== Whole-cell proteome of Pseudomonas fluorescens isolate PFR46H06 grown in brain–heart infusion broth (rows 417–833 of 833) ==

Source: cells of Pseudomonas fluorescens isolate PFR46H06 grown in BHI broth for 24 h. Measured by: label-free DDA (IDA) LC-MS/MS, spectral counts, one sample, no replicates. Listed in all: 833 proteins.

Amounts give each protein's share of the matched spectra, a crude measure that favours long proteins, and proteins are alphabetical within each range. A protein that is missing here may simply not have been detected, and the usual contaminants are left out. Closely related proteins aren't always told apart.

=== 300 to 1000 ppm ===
symbol,protein
A0A5E6YS17,DNA polymerase I
A1D17_13145,L-glyceraldehyde 3-phosphate reductase
A1D17_16710,"Fructose-1,6-bisphosphate aldolase"
aapJ,General L-amino acid-binding periplasmic protein AapJ
acsA,Acetyl-coenzyme A synthetase
alc,Probable allantoicase
AO353_00600,Cbb3-type cytochrome c oxidase subunit
AO353_08010,Adenosylhomocysteinase
AO353_15830,Transcriptional regulator
AO356_03345,Polysaccharide biosynthesis protein CapD-like domain-containing protein
arcA,Arginine deiminase
argJ,Arginine biosynthesis bifunctional protein ArgJ
atpC,ATP synthase epsilon chain
betA,Oxygen-dependent choline dehydrogenase
BFW87_02265,Protein phosphatase CheZ
BFW87_03985,Ribonucleoside-diphosphate reductase
BFW87_05095,Small-conductance mechanosensitive channel
BFW87_09615,phosphoenolpyruvate--protein phosphotransferase
BFW87_10365,Alanine racemase
BFW87_11760,Carbonic anhydrase
BFW87_14065,Phosphoserine phosphatase
BFW87_14185,Iron ABC transporter substrate-binding protein
BFW87_14630,Biotin carboxylase
BFW87_15790,ABC transporter substrate-binding protein
BFW87_15795,ABC transporter substrate-binding protein
BFW87_19220,Polyvinylalcohol dehydrogenase
BFW87_20240,Phospho-2-dehydro-3-deoxyheptonate aldolase
BFW87_22965,Sulfite reductase
BFW87_28200,Aminopeptidase N
BK670_08185,Histidine/lysine/arginine/ornithine ABC transporter ATP-binding protein
BK670_22530,DNA-binding response regulator
BK671_10555,Aconitate hydratase B
BK671_20015,GntR family transcriptional regulator
BK671_26325,High-affinity branched-chain amino acid transport ATP-binding protein
C7A10_00200,Exodeoxyribonuclease III
C7A10_09030,DUF2333 domain-containing protein
C7A10_15065,DUF2782 domain-containing protein
can,Carbonic anhydrase
CFN16_26900,Probable ATP-binding protein YheS
CIB54_14260,Adenylosuccinate lyase
CIB54_15320,2-oxoglutarate dehydrogenase E1 component
CIB54_19070,Nucleoside diphosphate kinase regulator
CIB54_25465,ABC transporter substrate-binding protein
CIB54_25620,UPF0312 protein CIB54_25620
CIB54_26510,Chemotaxis protein
cysB,HTH-type transcriptional regulator CysB
dadA1,D-amino acid dehydrogenase
DL347_00890,Heme biosynthesis operon protein HemX
DL347_01200,Protein QmcA
DL347_01240,"Outer membrane porin, OprD family"
DL347_01730,Dihydroorotase
DL347_04110,L-threonine dehydrogenase
DL347_07005,Efflux RND transporter periplasmic adaptor subunit
DL347_08075,Biotin carboxyl carrier protein of acetyl-CoA carboxylase
DL347_10280,Peptidyl-prolyl cis-trans isomerase
DL347_15115,sn-glycerol-3-phosphate ABC transporter ATP-binding protein UgpC
DL347_15535,Porin
DL347_15955,Thiol:disulfide interchange protein
DL347_23515,Lipoprotein
dnaA,Chromosomal replication initiator protein DnaA
dnaJ_1,Chaperone protein DnaJ
E4T65_09495,S41 family peptidase
E4T65_10750,Hypoxanthine-guanine phosphoribosyltransferase
E4T65_11755,MaoC family dehydratase
E4T65_20075,cysteine desulfurase
E4T65_23550,Acetyl-CoA C-acyltransferase
E4T65_28445,LemA family protein
E4T65_28605,M20/M25/M40 family metallo-hydrolase
efeO_2,Iron uptake system component EfeO
exbB_3,Tol-Pal system protein TolQ
fliY_5,L-cystine-binding protein FliY
folE_4,GTP cyclohydrolase 1
frr_1,Ribosome-recycling factor
gatA,Glutamyl-tRNA(Gln) amidotransferase subunit A
gdhA2,Glutamate dehydrogenase
glcB,Malate synthase G
glmS_1,Glutamine--fructose-6-phosphate aminotransferase [isomerizing]
glmS_2,Glutamine--fructose-6-phosphate aminotransferase [isomerizing]
glmU_2,Bifunctional protein GlmU
glyQ,Glycine--tRNA ligase alpha subunit
glyS,Glycine--tRNA ligase beta subunit
guaB_2,Inosine-5'-monophosphate dehydrogenase
hldE_1,Bifunctional protein HldE
hutH,Histidine ammonia-lyase
IFU03_01955,Folate-binding protein YgfZ
IFU03_02210,Alkene reductase
IFU03_18985,Penicillin-binding protein activator
IFU03_24875,Long-chain-fatty-acid--CoA ligase
ilvN,Acetolactate synthase small subunit
IM720_24575,Crotonase/enoyl-CoA hydratase family protein
IM720_25280,Glycerophosphodiester phosphodiesterase
ispH,4-hydroxy-3-methylbut-2-enyl diphosphate reductase
lepB_1,Signal peptidase I
leuD,3-isopropylmalate dehydratase small subunit
lolA_1,Outer-membrane lipoprotein carrier protein
lysA,Diaminopimelate decarboxylase
miaB,tRNA-2-methylthio-N(6)-dimethylallyladenosine synthase
msbA_2,MsbA_2 protein
nagZ,Beta-hexosaminidase
NCTC10392_02739,Cupin 4 family protein
nfuA,Fe/S biogenesis protein NfuA
nusA,Transcription termination/antitermination protein NusA
opgH,Glucans biosynthesis glucosyltransferase H
oprL,Peptidoglycan-associated lipoprotein
oprQ,"Outer membrane protein, OprE3"
osmV_3,Quaternary amine transport ATP-binding protein
oxaA,Membrane protein insertase YidC
parE_2,DNA topoisomerase 4 subunit B
pctC_5,PctC_5 protein
pdxA,Multifunctional fusion protein
PFLU3_44990,Xylose isomerase-like TIM barrel
PFLU3_54780,Putative outer membrane protein
PFLU3_56040,Aminopeptidase
potA,Spermidine/putrescine import ATP-binding protein PotA
ppa,Inorganic pyrophosphatase
ppnP_1,Pyrimidine/purine nucleoside phosphorylase
ppx,Exopolyphosphatase
prfB,Peptide chain release factor 2
proB,Glutamate 5-kinase
PS652_01022,UPF0434 protein PS652_01022
PS683_00535,Methyl-accepting chemotaxis protein
PS683_01688,Oxidoreductase
PS683_01796,Uncharacterized protein
PS683_02213,Putative zinc protease
PS683_02435,phosphoenolpyruvate--protein phosphotransferase
PS683_02616,Uncharacterized protein
PS683_04453,Uncharacterized protein
PS683_04844,Phosphorylated carbohydrates phosphatase
PS683_05324,DUF3298 domain-containing protein
PS691_01033,Protein YjdM
PS710_01228,Putative regulatory protein FmdB zinc ribbon domain-containing protein
PS900_01631,YicC family protein
PS938_00163,MvaT DNA-binding domain-containing protein
purD,Phosphoribosylamine--glycine ligase
purE,N5-carboxyaminoimidazole ribonucleotide mutase
purM,Phosphoribosylformylglycinamidine cyclo-ligase
pyrB,Aspartate carbamoyltransferase
pyrE,Orotate phosphoribosyltransferase
Q9S4U0,Putative 4-hydroxy-4-methyl-2-oxoglutarate aldolase
rbfA,Ribosome-binding factor A
rdgC,Recombination-associated protein RdgC
rfbA_1,Glucose-1-phosphate thymidylyltransferase
rffG,"dTDP-glucose 4,6-dehydratase"
ribBA_4,"3,4-dihydroxy-2-butanone 4-phosphate synthase"
rimO,Ribosomal protein uS12 methylthiotransferase RimO
RL74_04075,Corrinoid adenosyltransferase
RL74_10815,NADH-quinone oxidoreductase
RL74_14060,Glutaredoxin
RL74_27240,UDP-N-acetylmuramate:L-alanyl-gamma-D-glutamyl-meso-diaminopimelate ligase
rlmN,Dual-specificity RNA methyltransferase RlmN
rnt,Ribonuclease T
rph,Ribonuclease PH
rpiA_2,Ribose-5-phosphate isomerase A
rplM,Large ribosomal subunit protein uL13
rplX,Large ribosomal subunit protein uL24
rpmH,50S ribosomal protein L34
rpoE,RNA polymerase sigma factor RpoE
rpsO,Small ribosomal subunit protein uS15
SAMN04488487_0354,Cysteine synthase
SAMN04488487_0658,L-arginine ABC transporter ATP-binding protein /L-ornithine ABC transporter ATP-binding protein
SAMN04488487_0751,Porin
SAMN04488487_1144,Two-component response regulator CbrB
SAMN04488487_1251,Acyl-CoA thioesterase-2
SAMN04488487_1616,ATP-dependent RNA helicase DbpA
SAMN04488487_2200,Two-component response regulator AlgB
SAMN04488487_2599,Bifunctional protein PutA
SAMN04488487_2693,Azurin
SAMN04488487_3171,Metalloprotease TldD
SAMN04488487_3191,Phospholipid/cholesterol/gamma-HCH transport system substrate-binding protein
SAMN04488487_3447,Ornithine carbamoyltransferase
SAMN04488487_3761,Beta-barrel assembly machine subunit BamC
SAMN04488487_3996,Bifunctional chorismate mutase/prephenate dehydratase
serS,Serine--tRNA ligase
spuC,Putrescine--pyruvate aminotransferase
sttH_1,Streptothricin hydrolase
sucB,Dihydrolipoyllysine-residue succinyltransferase component of 2-oxoglutarate dehydrogenase complex
tal,Transaldolase
tgt,Queuine tRNA-ribosyltransferase
TK06_22990,dITP/XTP pyrophosphatase
tpx,Thiol peroxidase
trmA,tRNA/tmRNA (uracil-C(5))-methyltransferase
trpC_1,Indole-3-glycerol phosphate synthase
trpE,Anthranilate synthase component 1
U0037_00385,Homoserine kinase
U0037_01630,AsmA family protein
U0037_04195,Response regulator transcription factor
U0037_04215,Tryptophan--tRNA ligase
U0037_04630,Class I SAM-dependent methyltransferase
U0037_04695,BON domain-containing protein
U0037_04870,D-glycerate dehydrogenase
U0037_07730,Transglycosylase SLT domain-containing protein
U0037_08175,YciK family oxidoreductase
U0037_08755,YgdI/YgdR family lipoprotein
U0037_19025,NADP-dependent isocitrate dehydrogenase
U0037_19075,NADH-quinone oxidoreductase subunit B
U0037_22140,Chemotaxis protein CheA
U0037_22805,PAS domain-containing methyl-accepting chemotaxis protein
U0037_22920,YbaB/EbfC family nucleoid-associated protein
U0037_24840,Glucokinase
U0037_25865,HopJ type III effector protein
U0037_26205,Tetratricopeptide repeat protein
U0037_27070,Lrp/AsnC family transcriptional regulator
U0037_27130,PhoH family protein
U0037_27165,Uncharacterized protein
U0037_27245,Glutamate-5-semialdehyde dehydrogenase
U0037_29915,Accessory factor UbiK family protein
U0037_30350,Response regulator
U0037_30405,5-(Carboxyamino)imidazole ribonucleotide synthase
uvrD_2,DNA 3'-5' helicase
VC34_05620,Cell division protein
VC35_19050,UPF0246 protein VC35_19050
zapE,Cell division protein ZapE

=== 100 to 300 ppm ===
gene_name,protein
A0A423P0L0,DNA helicase RecQ
acoA_1,aconitate hydratase
alaS,Alanine--tRNA ligase
algW,Serine protease AlgW
AO353_03365,HTH-type transcriptional regulator HexR
AO353_03775,Pyruvate kinase
argA,Amino-acid acetyltransferase
astB,N-succinylarginine dihydrolase
BFW87_02230,Chemotaxis protein CheW
BFW87_04885,Carbamate kinase
BFW87_05315,Putative NAD(P)H nitroreductase
BFW87_06095,Ubiquinol oxidase subunit 2
BFW87_06220,Cell division protein DedD
BFW87_06385,"catechol 1,2-dioxygenase"
BFW87_08330,Aminoglycoside phosphotransferase
BFW87_10170,Anti-RNA polymerase sigma 70 factor
BFW87_10415,Aldehyde dehydrogenase PuuC
BFW87_15520,Pseudouridine synthase
BFW87_15800,DUF541 domain-containing protein
BFW87_17210,Amino acid ABC transporter ATP-binding protein
BFW87_17905,Uncharacterized protein
BFW87_18050,DNA polymerase III subunit alpha
BFW87_20475,Molybdenum cofactor biosynthesis protein B
BFW87_29800,NADH-quinone oxidoreductase
BK670_16910,ABC-type dipeptide transporter
BK670_18330,Succinyldiaminopimelate transaminase
BK670_21750,DUF2059 domain-containing protein
BK670_24275,"Alpha,alpha-phosphotrehalase"
BK673_00375,Tail-specific protease
C7A10_10075,Penicillin-binding protein 1A
C7A10_10220,Putative glutamine transport system permease protein GlnP
C7A10_16720,Delta-aminolevulinic acid dehydratase
C7A10_17465,histidine kinase
C7A10_32515,23S rRNA (Adenine(1618)-N(6))-methyltransferase
CFN16_03855,Intermembrane phospholipid transport system ATP-binding protein MlaF
CFN16_28730,Gamma carbonic anhydrase family protein
cheB1,Protein-glutamate methylesterase/protein-glutamine glutaminase
cheV_2,Chemotaxis protein CheV
CIB54_00665,Catabolite repressor/activator
CIB54_04760,NADPH:quinone reductase
CIB54_09150,DEAD-box ATP-dependent RNA helicase RhpA
CIB54_11500,Protein YqjC
CIB54_19365,Phosphoenolpyruvate synthase
CIB54_20790,Thiol:disulfide interchange protein
CIB54_20825,High-affinity zinc uptake system protein ZnuA
CIB54_20945,GMC family oxidoreductase
coaD,Phosphopantetheine adenylyltransferase
CP335_06530,Intermembrane phospholipid transport system permease protein MlaE
CP335_24800,ABC transporter substrate-binding protein
cyoB_2,Cytochrome bo(3) ubiquinol oxidase subunit 1
ddlB,D-alanine--D-alanine ligase
dksA_3,RNA polymerase-binding transcription factor DksA
DL347_00540,Energy transducer TonB
DL347_03045,Quorum-sensing-regulated virulence factor
DL347_03260,DUF4398 domain-containing protein
DL347_07615,Transmembrane protein
DL347_08970,Mechanosensitive channel MscK
DL347_09555,Rhodanese-like domain-containing protein
DL347_10530,Glycine/betaine ABC transporter substrate-binding protein
DL347_12115,Flagellar motor switch protein FliM
DL347_12185,Response regulator
DL347_12350,Amino acid adenylation domain-containing protein
DL347_13435,Aspartate-semialdehyde dehydrogenase
DL347_15345,aminomethyltransferase
DL347_16310,Glycine zipper 2TM domain-containing protein
DL347_18210,Riboflavin synthase
DL347_21790,3-oxoadipate CoA-transferase
DL347_23185,DUF883 domain-containing protein
DL347_25385,Lysophospholipid acyltransferase
DL347_28955,U32 family peptidase
DL347_30665,Low-specificity L-threonine aldolase
dnaJ_2,Chaperone protein DnaJ
DOZ80_13380,Cell division ATP-binding protein FtsE
DOZ80_14445,Sugar kinase
dppB,ABC transporter permease
dxs_3,1-deoxy-D-xylulose-5-phosphate synthase
E4T65_05575,Acetyl-CoA hydrolase/transferase family protein
E4T65_10680,3-deoxy-D-manno-octulosonate 8-phosphate phosphatase KdsC
E4T65_11820,Carbohydrate ABC transporter substrate-binding protein
E4T65_12965,Threonine synthase
E4T65_20450,Dipeptidase
E4T65_29970,Diaminopimelate decarboxylase
efeB,Deferrochelatase
emhC,Efflux RND transporter outer membrane subunit EmhC
engB,Probable GTP-binding protein EngB
fabA,3-hydroxydecanoyl-[acyl-carrier-protein] dehydratase
fadA,3-ketoacyl-CoA thiolase
fleQ,FleQ
glnG_3,DNA-binding transcriptional regulator NtrC
glnS,Glutamine--tRNA ligase
gltP_3,Probable proton/glutamate-aspartate symporter
gpFI,Prophage major tail sheath protein
gyrB_2,DNA gyrase subunit B
hemC,Porphobilinogen deaminase
hemE,Uroporphyrinogen decarboxylase
hisD_1,Histidinol dehydrogenase
hisS,Histidine--tRNA ligase
hslV,ATP-dependent protease subunit HslV
hutC,Histidine utilization repressor
IFU03_01415,VacJ family lipoprotein
IFU03_05515,OmpA family protein
IFU03_07620,SCO family protein
IFU03_10355,serine-type D-Ala-D-Ala carboxypeptidase
IFU03_15785,Polyamine ABC transporter substrate-binding protein
IFU03_22475,ABC-type dipeptide transporter
ilvD_1,Dihydroxy-acid dehydratase
IM720_04260,Copper chaperone PCu(A)C
IM720_04425,Alpha-2-macroglobulin
IM720_06975,Aminotransferase class III-fold pyridoxal phosphate-dependent enzyme
IM720_08550,Anti-sigma factor
IM720_09205,Aspartyl/asparaginyl beta-hydroxylase domain-containing protein
IM720_10075,ATP-binding protein
IM720_12580,Oxaloacetate decarboxylase
IM720_17915,TonB-dependent siderophore receptor
IM720_20965,2-oxoisovalerate dehydrogenase subunit alpha
ispU,"Ditrans,polycis-undecaprenyl-diphosphate synthase ((2E,6E)-farnesyl-diphosphate specific)"
leuS,Leucine--tRNA ligase
ligA_1,DNA ligase
lipA_2,Lipoyl synthase
lnt,Apolipoprotein N-acyltransferase
metE,5-methyltetrahydropteroyltriglutamate--homocysteine methyltransferase
NCTC10038_00367,AsmA family protein
NCTC10038_01380,AMP nucleosidase
NCTC10392_01050,Chromosome partitioning protein
NCTC9428_05233,"Ferric iron ABC transporter, FeT family, periplasmic ferric iron-binding protein"
nrdB_2,Ribonucleoside-diphosphate reductase subunit beta
nuoI,NADH-quinone oxidoreductase subunit I
pdxJ,Pyridoxine 5'-phosphate synthase
pepA_1,Probable cytosol aminopeptidase
petA,Ubiquinol-cytochrome c reductase iron-sulfur subunit
PFLU3_13180,UDP-glucose 4-epimerase
pip_1,Proline iminopeptidase
potF_3,Putrescine-binding periplasmic protein
ppk1,Polyphosphate kinase
prpC_3,Citrate synthase
PS683_00432,Beta-agarase
PS683_00663,Uncharacterized protein
PS683_00882,Uncharacterized protein
PS683_01567,Uncharacterized protein
PS683_01672,AAA+ ATPase domain-containing protein
PS683_02008,Uncharacterized protein
PS683_02112,Flagellar protein FliL
PS683_02169,Uncharacterized protein
PS683_02545,Uncharacterized protein
PS683_04419,UDP-glucose 4-epimerase
PS683_04630,Uncharacterized protein
PS683_04672,Dienelactone hydrolase domain-containing protein
PS683_04955,Peptidase S49 domain-containing protein
PS683_05311,O-antigen ligase-related domain-containing protein
PS854_05467,OmpA-like domain-containing protein
PS900_04566,Thioesterase domain-containing protein
PS928_01460,DUF4917 domain-containing protein
PS928_06406,Uncharacterized protein
psd,Phosphatidylserine decarboxylase proenzyme
QS95_27730,Arsenate reductase
queA,S-adenosylmethionine:tRNA ribosyltransferase-isomerase
queF_1,NADPH-dependent 7-cyano-7-deazaguanine reductase
ribH2,"6,7-dimethyl-8-ribityllumazine synthase"
RL74_05185,Cold-shock protein
RL74_15365,Alcohol dehydrogenase
RL74_18495,signal-recognition-particle GTPase
rnd,Ribonuclease D
rnr,Ribonuclease R
rsmH,Ribosomal RNA small subunit methyltransferase H
RU10_07915,Esterase
SAMN04488487_0969,Ancillary SecYEG translocon subunit
SAMN04488487_1193,Uncharacterized protein
SAMN04488487_1372,Uncharacterized lipoprotein YbaY
SAMN04488487_1902,Methyl-accepting chemotaxis protein
SAMN04488487_2865,Glutathione hydrolase proenzyme
SAMN04488487_3099,phosphoenolpyruvate--protein phosphotransferase
SAMN04488487_4432,"Two component transcriptional regulator, LuxR family"
SAMN04488487_5880,NADH-quinone oxidoreductase subunit E
SAMN04488487_6151,"Monosaccharide ABC transporter ATP-binding protein, CUT2 family"
sbnA,L-cysteine desulfhydrase Cds1
serC_3,Phosphoserine aminotransferase
TK06_20300,Osmotically inducible protein OsmC
TK06_24415,Bacterioferritin
trmE,tRNA modification GTPase MnmE
U0037_01305,Tex family protein
U0037_02005,SPOR domain-containing protein
U0037_02835,Ferritin-like domain-containing protein
U0037_04075,PTS fructose-like transporter subunit IIB
U0037_04740,Penicillin-binding protein 2
U0037_04875,LysR family transcriptional regulator
U0037_07355,Peroxiredoxin
U0037_07655,5-oxoprolinase subunit PxpA
U0037_07660,Allophanate hydrolase subunit 1
U0037_08220,Bifunctional prephenate dehydrogenase/3-phosphoshikimate 1-carboxyvinyltransferase
U0037_21640,Rhodanese-related sulfurtransferase
U0037_22730,Peptidylprolyl isomerase A
U0037_23795,Topoisomerase II
U0037_24210,PA2169 family four-helix-bundle protein
U0037_24680,Nudix family hydrolase
U0037_27035,DUF2076 domain-containing protein
U0037_27210,Septal ring lytic transglycosylase RlpA family protein
U0037_30425,Alanine/glycine:cation symporter family protein
ubiG,Ubiquinone biosynthesis O-methyltransferase
ubiI,2-octaprenylphenol hydroxylase
upp,Uracil phosphoribosyltransferase
VC34_04975,"dTDP-4-dehydrorhamnose 3,5-epimerase"
VC35_21890,ATPase AAA
ybgF,Cell division coordinator CpoB
yiaD_3,OmpA family protein
zwf,Glucose-6-phosphate 1-dehydrogenase